Drp1 – Dynamin-1-like protein, Drosophila melanogaster

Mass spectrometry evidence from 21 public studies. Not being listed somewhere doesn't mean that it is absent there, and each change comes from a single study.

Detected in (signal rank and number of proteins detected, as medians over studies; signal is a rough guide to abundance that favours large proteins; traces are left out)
• S2R+ cells	no. 470 of 4200 (1 study)
• testis	no. 580 of 5700 (1 study)
• head	no. 670 of 5300 (3 studies, 440 to 780)
• embryo	no. 450 of 1600 (1 study)
• larva	no. 950 of 5100 (2 studies, 770 to 1100)
• whole body	no. 970 of 4900 (2 studies, 700 to 1200)
• flight muscle	no. 800 of 2200 (1 study)
• prepupa	no. 1500 of 6900 (1 study)
• midgut	no. 780 of 1900 (2 studies, 730 to 830)
• S2 cells	no. 870 of 1400 (1 study)
• S2 cells (Drosophila melanogaster with Cricket paralysis virus)	no. 900 of 1400 (1 study)
• male accessory gland	no. 1100 of 1600 (1 study)

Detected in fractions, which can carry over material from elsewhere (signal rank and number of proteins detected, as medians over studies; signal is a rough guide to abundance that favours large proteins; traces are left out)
• S2 cells, lipid droplets	no. 140 of 4100 (1 study)
• brain, mitochondria	no. 260 of 2000 (1 study)
• embryo, nucleus	no. 1000 of 3600 (1 study)

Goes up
• P. entomophila infection (6 h) vs uninfected — dissected guts of adult male Drosophila melanogaster — 1.5-fold (n=5)
• P. entomophila infection (16 h) vs uninfected — dissected guts of adult male Drosophila melanogaster — 1.5-fold (n=5)
• P. entomophila infection (16 h) vs uninfected — dissected guts of adult female Drosophila melanogaster — 1.9-fold (n=5)

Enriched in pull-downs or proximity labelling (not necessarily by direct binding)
• cytosolic V5-TurboID vs lacZ without TurboID — NeutrAvidin pull-downs of biotinylated proteins from fat body of Drosophila melanogaster larvae 0 h after wing imaginal disc ablation — 4.5-fold (n=3)
• cytosolic V5-TurboID vs lacZ without TurboID — NeutrAvidin pull-downs of biotinylated proteins from fat body of non-ablated Drosophila melanogaster larvae, sampled at the 0 h time point — 7.3-fold (n=3)
• Shu-FLAG pull-down vs luciferase-FLAG pull-down — anti-FLAG pull-downs from Drosophila melanogaster OSCs expressing Shu-FLAG vs anti-FLAG pull-downs from Drosophila melanogaster OSCs expressing luciferase-FLAG — quantified only in Shu-FLAG (n=3)
• Cmb:GFP with GFP nanobody-TurboID vs flies without Cmb:GFP — streptavidin pull-downs from testes lysates of Drosophila expressing GFP nanobody-TurboID — 2.1-fold (n=3)